## RPS26A – Small ribosomal subunit protein eS26 in Candida albicans

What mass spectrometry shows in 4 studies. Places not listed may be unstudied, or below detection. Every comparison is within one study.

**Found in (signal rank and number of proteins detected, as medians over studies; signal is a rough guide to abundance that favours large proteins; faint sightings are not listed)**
cultured cells [#170 of 3600 (3 studies, 120 to 660)]
bone marrow-derived macrophages (Mus musculus with Candida albicans) [#840 of 9300 (1 study)]

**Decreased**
Candida albicans SC5314 cells | Lee medium vs YNB minimal medium | 2.1x (n=4)